DnaJ homolog subfamily C member 7 (DNAJC7), Homo sapiens (entries 1 to 230 of 923)

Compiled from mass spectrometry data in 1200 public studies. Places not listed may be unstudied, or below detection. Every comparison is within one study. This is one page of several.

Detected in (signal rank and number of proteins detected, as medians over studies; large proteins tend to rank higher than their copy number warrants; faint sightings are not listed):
- MUTZ-3 cells  no. 100 of 4200 (1 study)
- frontal lobe  no. 120 of 3000 (1 study)
- 1BR3-hTERT cells  no. 220 of 7400 (1 study)
- RC-K8 cells  no. 240 of 7800 (1 study)
- OCI-Ly1 cells  no. 280 of 7900 (1 study)
- NALM-6 cells  no. 320 of 8100 (1 study)
- RD cells (Homo sapiens with Enterovirus A71)  no. 180 of 2600 (1 study)
- embryoid bodies  no. 310 of 7200 (1 study)
- HEK293A cells  no. 270 of 4400 (1 study)
- GSC456 glioblastoma stem cells  no. 350 of 7000 (1 study)
- U1 cells (Homo sapiens with Human immunodeficiency virus 1)  no. 340 of 6400 (1 study)
- KM12L4a cells  no. 320 of 5600 (1 study)
- JJN-3 cells  no. 410 of 8400 (1 study)
- giant cell tumor of bone cells  no. 380 of 7000 (1 study)
- gingival fibroblasts (Homo sapiens with Human alphaherpesvirus 1)  no. 330 of 5200 (1 study)
- HFFF2 cells (Homo sapiens with Human betaherpesvirus 5)  no. 420 of 6800 (1 study)
- CHME3 cells  no. 310 of 3800 (1 study)
- HLE-B3 cells  no. 340 of 4600 (1 study)
- MEL202 R625G-DEG cells  no. 460 of 7900 (1 study)
- OECM-1 cells  no. 430 of 6700 (1 study)
- cervical squamous cell carcinoma cells  no. 430 of 6300 (1 study)
- A549-hACE2 cells (Homo sapiens with Severe acute respiratory syndrome coronavirus 2)  no. 450 of 6700 (1 study)
- KMS-34 cells  no. 380 of 4700 (1 study)
- GP2d cells  no. 460 of 6200 (1 study)
- cancer cell lines  no. 490 of 6900 (2 studies, 440 to 530)
- KBM-7 cells  no. 520 of 7500 (1 study)
- DAOY cells  no. 470 of 5900 (2 studies, 390 to 550)
- 1321N1 cells  no. 640 of 11000 (1 study)
- K029A cells  no. 510 of 6600 (1 study)
- A549-hACE2 cells  no. 510 of 6700 (1 study)
- 293T cells (Homo sapiens with Severe acute respiratory syndrome coronavirus 2)  no. 560 of 7600 (1 study)
- mammary epithelial and breast cancer cell lines  no. 440 of 4300 (1 study)
- ovarian clear cell carcinoma cells  no. 520 of 6100 (1 study)
- MOLT-4 cells  no. 500 of 5600 (2 studies, 280 to 720)
- AC16 cells (Homo sapiens with Severe acute respiratory syndrome coronavirus 2)  no. 450 of 4400 (1 study)
- naive pluripotent stem cells  no. 450 of 4300 (1 study)
- TEX cells  no. 570 of 6800 (1 study)
- fibroblasts (Homo sapiens with human cytomegalovirus)  no. 570 of 6600 (1 study)
- CHP-212 cells  no. 310 of 1900 (1 study)
- perirhinal cortex  no. 500 of 4900 (1 study)
- testis  no. 550 of 5700 (1 study)
- HK-2 cells (Homo sapiens with Severe acute respiratory syndrome coronavirus 2)  no. 490 of 4300 (1 study)
- SW480 and SW620 cells  no. 460 of 3700 (1 study)
- SNU-423 cells  no. 630 of 6600 (1 study)
- WM-266-4 cells  no. 380 of 2500 (1 study)
- TIG-3 cells  no. 640 of 6700 (1 study)
- HCCLM3 cells  no. 590 of 5800 (1 study)
- OV81.2 cells  no. 660 of 7200 (1 study)
- luminal progenitor cells  no. 600 of 5800 (1 study)
- RMG-1 cells  no. 400 of 2500 (1 study)
- NCI-H1568 cells  no. 670 of 7200 (1 study)
- foreskin fibroblasts  no. 680 of 7200 (1 study)
- SK-N-SH cells (Homo sapiens with Severe acute respiratory syndrome coronavirus 2)  no. 550 of 4600 (1 study)
- SIG-M5 cells  no. 640 of 5800 (1 study)
- MRC-5 cells (Homo sapiens with Simian adenovirus Y25 with Severe acute respiratory syndrome coronavirus 2)  no. 640 of 5900 (1 study)
- iPSC-derived neuronal cells  no. 740 of 7600 (1 study)
- LS180 cells  no. 880 of 11000 (1 study)
- HPNE cells  no. 600 of 4900 (1 study)
- OCI-AML2 cells  no. 620 of 5200 (2 studies, 410 to 820)
- LNCaP-abl cells  no. 370 of 1900 (1 study)
- BT-549 cells  no. 660 of 5900 (4 studies, 440 to 1700)
- lymphoma cell lines  no. 830 of 9100 (1 study)
- Flp-In 293 cells  no. 760 of 7700 (1 study)
- SK-N-BE(2) cells (Homo sapiens with Human alphaherpesvirus 3)  no. 650 of 5600 (1 study)
- MAST109 cells  no. 820 of 8700 (1 study)
- HEK293 Flp-In cells  no. 810 of 8400 (1 study)
- Kasumi-1 cells  no. 590 of 4500 (3 studies, 550 to 1000)
- QBI-293 cells  no. 740 of 7000 (1 study)
- Flp-In T-REx 293 cells  no. 810 of 8300 (1 study)
- osteosarcoma cells  no. 760 of 7100 (1 study)
- NT2-D1 cells  no. 620 of 4800 (1 study)
- RS4;11 cells  no. 690 of 5800 (1 study)
- T-ALL cells  no. 630 of 4800 (2 studies, 450 to 810)
- OCI-AML5 cells  no. 700 of 5900 (1 study)
- PLB-985 cells  no. 710 of 5900 (1 study)
- A549 cells (Homo sapiens with Simian adenovirus Y25 with Severe acute respiratory syndrome coronavirus 2)  no. 740 of 6400 (1 study)
- HaCaT cells (Homo sapiens with Human alphaherpesvirus 1)  no. 700 of 5800 (1 study)
- T-REx-293 cells  no. 780 of 7100 (2 studies, 770 to 800)
- A549-ACE2 cells  no. 710 of 5700 (3 studies, 200 to 1400)
- tumor pericytes  no. 700 of 5600 (1 study)
- U937 cells  no. 690 of 5400 (6 studies, 240 to 1800)
- trophectoderm-like cells  no. 880 of 8600 (1 study)
- LM2 cells  no. 830 of 7400 (1 study)
- SD-1 cells  no. 730 of 5700 (1 study)
- A549-ACE2 cells (Homo sapiens with Severe acute respiratory syndrome coronavirus 2)  no. 730 of 5700 (3 studies, 190 to 1500)
- neuroblastoma cells  no. 600 of 3800 (1 study)
- THP-1 cells (Homo sapiens with Semliki Forest virus)  no. 690 of 4900 (1 study)
- lymphoblastoid cells  no. 590 of 3600 (2 studies, 380 to 800)
- Huh7 cells (Homo sapiens with SARS coronavirus)  no. 790 of 6500 (1 study)
- HEK293T cells  no. 680 of 4700 (50 studies, middle half 490 to 860)
- NUGC-4 cells  no. 480 of 2300 (1 study)
- UT-7 cells  no. 760 of 5900 (1 study)
- MKN45 cells  no. 490 of 2400 (1 study)
- SKM-1 cells  no. 770 of 6000 (1 study)
- SNU-C5 cells (Homo sapiens with Escherichia coli)  no. 950 of 9100 (1 study)
- HAP1 cells  no. 840 of 7000 (12 studies, middle half 520 to 1000)
- HEK293 cells  no. 740 of 5400 (53 studies, middle half 560 to 960)
- SeAx cells  no. 590 of 3500 (1 study)
- stem cell-derived cerebral organoids  no. 750 of 5600 (1 study)
- Calu-3 cells (Homo sapiens with Severe acute respiratory syndrome coronavirus 2)  no. 870 of 7400 (3 studies, 650 to 1400)
- A549 cells (Homo sapiens with Human adenovirus C serotype 5)  no. 760 of 5600 (1 study)
- A1847 cells  no. 680 of 4400 (1 study)
- THP-1 macrophages (Homo sapiens with Vaccinia virus)  no. 870 of 7200 (1 study)
- telencephalic organoids  no. 790 of 5900 (1 study)
- CA1 region of hippocampus  no. 750 of 5300 (1 study)
- SNU-C5 cells  no. 920 of 8000 (1 study)
- MD55A3 cells  no. 910 of 7700 (1 study)
- SKOV3-IP1 cells  no. 830 of 6300 (1 study)
- Ramos cells  no. 700 of 4500 (5 studies, 490 to 1200)
- NCI-H929 cells  no. 970 of 8500 (1 study)
- entorhinal cortex  no. 730 of 4800 (1 study)
- 293T cells  no. 780 of 5400 (2 studies, 550 to 1000)
- Huh7 cells (Homo sapiens with Severe acute respiratory syndrome coronavirus 2)  no. 820 of 5900 (2 studies, 480 to 1200)
- SW620 cells  no. 870 of 6500 (5 studies, 580 to 1400)
- Ewing sarcoma cells  no. 920 of 7300 (1 study)
- C1R cells  no. 510 of 2200 (1 study)
- MV4-11 cells  no. 860 of 6300 (6 studies, 680 to 1300)
- B-ALL cells  no. 460 of 1800 (1 study)
- HMy2.C1R cells  no. 950 of 7700 (1 study)
- GAMG cells  no. 910 of 7000 (2 studies, 800 to 1000)
- Ewing sarcoma xenograft tumors (Homo sapiens with Mus musculus)  no. 820 of 5600 (1 study)
- iPSC-derived neural cells  no. 1000 of 8300 (1 study)
- KM12SM cells  no. 900 of 6700 (1 study)
- U251 cells  no. 820 of 5400 (3 studies, 770 to 830)
- MCF7 and T47D cells  no. 970 of 7400 (1 study)
- A375 cells  no. 850 of 5800 (15 studies, middle half 670 to 1100)
- Jurkat cells  no. 850 of 5600 (19 studies, middle half 640 to 1000)
- MM6 cells  no. 880 of 5900 (1 study)
- bladder cancer cell lines  no. 800 of 4900 (1 study)
- Expi293F cells  no. 670 of 3400 (1 study)
- LUHMES cells  no. 800 of 4700 (2 studies, 750 to 850)
- MFM223 and MDA-MB-231 cells  no. 970 of 6900 (1 study)
- NB1 cells  no. 1100 of 8300 (2 studies, 910 to 1200)
- PL-21 cells  no. 880 of 5700 (1 study)
- hematopoietic stem cells  no. 690 of 3500 (1 study)
- SW480 cells  no. 960 of 6700 (8 studies, middle half 690 to 1300)
- HUVEC-CS cells  no. 900 of 5900 (1 study)
- H9 embryonic stem cells  no. 790 of 4600 (1 study)
- HEL92.1.7 cells  no. 900 of 5800 (1 study)
- KG-1 cells  no. 920 of 6000 (1 study)
- SK-N-BE(2) cells  no. 960 of 6600 (2 studies, 840 to 1100)
- HEK293T cells (Homo sapiens with Severe acute respiratory syndrome coronavirus 2)  no. 860 of 5200 (1 study)
- WPMY-1 cells  no. 660 of 3100 (1 study)
- Hep3B2.1-7 cells  no. 970 of 6600 (1 study)
- neural stem cells  no. 1100 of 8400 (2 studies, 820 to 1400)
- urothelial cells  no. 1000 of 7500 (1 study)
- HFFF-TERT fibroblasts (Homo sapiens with Human betaherpesvirus 5)  no. 1000 of 7000 (2 studies, 500 to 1500)
- Caco-2 cells (Homo sapiens with Severe acute respiratory syndrome coronavirus 2)  no. 850 of 5100 (4 studies, 590 to 930)
- HFE145 cells  no. 590 of 2400 (1 study)
- glioma stem cells  no. 1000 of 7000 (3 studies, 810 to 1000)
- SEM cells  no. 1100 of 8100 (1 study)
- ML-2 cells  no. 920 of 5800 (1 study)
- bone marrow stromal stem cells  no. 740 of 3700 (1 study)
- urothelial cells (Homo sapiens with BK polyomavirus)  no. 1100 of 7500 (1 study)
- Mast97 cells  no. 1100 of 8700 (1 study)
- urothelial tumor cells  no. 750 of 3700 (1 study)
- DLD-1 cells  no. 800 of 4200 (8 studies, middle half 730 to 1100)
- A549 cells (Homo sapiens with Influenza B virus)  no. 900 of 5300 (1 study)
- T24 cells  no. 940 of 5700 (3 studies, 350 to 1300)
- mesenchymal stem cells  no. 1000 of 6900 (2 studies, 980 to 1100)
- SW1990 cells  no. 1000 of 7000 (1 study)
- HL-60 cells  no. 840 of 4600 (6 studies, 360 to 3000)
- RKO cells  no. 900 of 5200 (9 studies, middle half 900 to 1000)
- NLF cells  no. 740 of 3600 (1 study)
- Burkitt lymphoma tumor  no. 870 of 4900 (1 study)
- induced pluripotent stem cells  no. 1100 of 7200 (19 studies, middle half 790 to 1200)
- Mono-Mac-6 cells  no. 970 of 6000 (1 study)
- kidney tubular epithelial cells  no. 1200 of 9200 (1 study)
- HFFF2 cells  no. 1000 of 6700 (1 study)
- urothelial tumoroids  no. 780 of 3800 (1 study)
- KM12C cells  no. 1000 of 6800 (1 study)
- B cells  no. 890 of 4900 (2 studies, 590 to 1200)
- SaOS-2 cells  no. 1100 of 7000 (1 study)
- pericytes (Homo sapiens with Human immunodeficiency virus 1 with Severe acute respiratory syndrome coronavirus 2)  no. 1000 of 6500 (1 study)
- HEK293T cells (Homo sapiens with Human immunodeficiency virus 1)  no. 360 of 800 (1 study)
- pericytes (Homo sapiens with Severe acute respiratory syndrome coronavirus 2)  no. 1000 of 6500 (1 study)
- dermal microvascular endothelial cells  no. 1000 of 6700 (2 studies, 1000 to 1100)
- JeKo-1 cells  no. 960 of 5500 (1 study)
- A549 cells  no. 1000 of 6200 (28 studies, middle half 760 to 1300)
- renal proximal tubular epithelial cells  no. 1100 of 7500 (1 study)
- colon cancer cells  no. 1000 of 6100 (1 study)
- Caco-2 cells  no. 940 of 5200 (5 studies, 850 to 1400)
- VL-17A cells  no. 1000 of 6100 (1 study)
- renal proximal tubular epithelial cells (Homo sapiens with BK polyomavirus)  no. 1100 of 7500 (1 study)
- OVCAR-8 cells  no. 1000 of 6000 (3 studies, 460 to 1400)
- WM239A cells  no. 1100 of 7200 (1 study)
- MIA PaCa-2 cells  no. 940 of 5200 (12 studies, middle half 780 to 1100)
- SK-MEL-147 cells  no. 1200 of 8000 (1 study)
- P12-ICHIKAWA cells  no. 760 of 3300 (1 study)
- HaCaT cells  no. 920 of 4900 (6 studies, 690 to 1300)
- OCI cells  no. 710 of 2900 (1 study)
- A431 cells  no. 1000 of 6200 (4 studies, 530 to 1600)
- KARPAS-45 cells  no. 770 of 3400 (1 study)
- NCI-H1650 cells  no. 770 of 3300 (1 study)
- THP-1 cells  no. 890 of 4400 (20 studies, middle half 660 to 1100)
- bone marrow mesenchymal stem cells  no. 990 of 5500 (2 studies, 580 to 1400)
- RPMI-8226 cells  no. 930 of 4900 (3 studies, 300 to 1600)
- KCNR cells  no. 1300 of 8700 (1 study)
- OCI-AML3 cells  no. 880 of 4300 (3 studies, 560 to 1000)
- hTERT RPE-1 cells  no. 1100 of 7100 (3 studies, 600 to 1400)
- A549 cells (Homo sapiens with Influenza A virus)  no. 1100 of 7100 (4 studies, 970 to 1200)
- neural progenitor cells  no. 1100 of 6500 (4 studies, 680 to 1300)
- EOL-1 cells  no. 1000 of 5900 (1 study)
- BJ-5ta cells  no. 1100 of 6400 (1 study)
- Huh7 cells (Homo sapiens with MERS coronavirus)  no. 1100 of 6900 (1 study)
- LS174T cells  no. 940 of 4700 (2 studies, 860 to 1000)
- PSN1 cells  no. 1300 of 8900 (1 study)
- HCT116 cells  no. 980 of 5100 (34 studies, middle half 780 to 1100)
- head and neck squamous cell carcinoma tumor  no. 1300 of 9200 (1 study)
- A-498 cells  no. 1000 of 5300 (2 studies, 920 to 1100)
- embryonic stem cells  no. 1200 of 7100 (6 studies, 520 to 2200)
- U2OS cells  no. 970 of 5000 (19 studies, middle half 590 to 1300)
- BeWo b30 cells  no. 870 of 4000 (1 study)
- DU145 cells  no. 1100 of 6200 (2 studies)
- SH-SY5Y cells  no. 1200 of 7100 (15 studies, middle half 840 to 1600)
- K562 cells  no. 1100 of 5900 (23 studies, middle half 690 to 1200)
- H4 neuroglioma cells  no. 820 of 3500 (1 study)
- HFFF-TERT fibroblasts (Homo sapiens with Vaccinia virus)  no. 1200 of 6900 (2 studies, 950 to 1400)
- trophoblast stem cells  no. 1000 of 5200 (2 studies, 730 to 1300)
- gastric cancer cell lines  no. 1200 of 7500 (1 study)
- EGI-1 cells  no. 1100 of 5800 (1 study)
- RCC4 cells  no. 1100 of 6300 (1 study)
- Huh7 cells  no. 1200 of 7200 (11 studies, middle half 1200 to 2000)
- SUM159PT cells  no. 1100 of 5600 (5 studies, 570 to 2500)
- CD34+ bone marrow cells  no. 920 of 4100 (1 study)
- MNT-1 cells  no. 1100 of 5800 (2 studies, 620 to 1600)
- SK-HEP-1 cells  no. 870 of 3600 (1 study)
- HFFF-TERT fibroblasts  no. 1200 of 6900 (2 studies, 1000 to 1400)
- SK-OV-3 cells  no. 900 of 3900 (5 studies, 330 to 1700)
- Calu-3 cells  no. 1200 of 7400 (2 studies, 1100 to 1400)